Neurospora crassa NCU04815 – Lactoylglutathione lyase

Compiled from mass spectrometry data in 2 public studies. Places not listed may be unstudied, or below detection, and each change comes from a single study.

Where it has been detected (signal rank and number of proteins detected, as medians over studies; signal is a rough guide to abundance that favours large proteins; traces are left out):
- mycelium; #530 of 3600 (1 study)
- conidia; #740 of 3600 (1 study)
- cultured cells; #1500 of 3600 (1 study)